Felis catus PLIN3 – Perilipin

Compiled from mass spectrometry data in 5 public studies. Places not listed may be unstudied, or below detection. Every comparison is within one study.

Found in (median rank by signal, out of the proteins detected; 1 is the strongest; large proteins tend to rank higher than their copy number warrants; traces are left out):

* renal medulla	rank 470 of 2400 (1 study)
* blood serum	rank 540 of 1600 (1 study)
* heart	rank 320 of 530 (1 study)
* renal cortex	rank 780 of 2600 (1 study)
* skeletal muscle	rank 970 of 2100 (1 study)
* connective tissue	rank 990 of 1800 (1 study)
* oocytes	rank 1600 of 3200 (1 study)